**Bacillus subtilis Choline dehydrogenase (gbsB)**

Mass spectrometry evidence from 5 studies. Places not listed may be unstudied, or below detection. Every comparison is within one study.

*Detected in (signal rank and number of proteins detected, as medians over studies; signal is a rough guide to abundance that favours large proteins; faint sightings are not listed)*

cultured cells  no. 900 of 1900 (2 studies, 840 to 960)
spores  no. 810 of 1300 (1 study)
spores and germinating cells  no. 1000 of 1500 (1 study)

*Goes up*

Bacillus subtilis PY79 cells with clean deletion of rsbRA-rsbS and all other stressosome components vs Bacillus subtilis PY79 wild-type cells; stressosome component deletion vs wild type, untreated: 4.9-fold (n=3)
pellicle biofilm of Bacillus subtilis NCIB 3610; 32 h vs 8 h of biofilm growth: 1.6-fold (n=3)

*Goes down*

Bacillus subtilis PY79 cells with clean deletion of rsbRA-rsbS and all other stressosome components; 3% ethanol (60 min) vs untreated, in stressosome deletion strain: 2.4-fold (n=3)
Bacillus subtilis PY79 cells with stop codons in rsbRA and rsbS and deletion of other stressosome components; 3% ethanol (60 min) vs untreated, in rsbRA/rsbS stop-codon strain: 1.6-fold (n=3)
Bacillus subtilis cultures grown in LB medium at 37 °C; ymcA deletion vs wild type, before heat shock: 2.6-fold (n=3)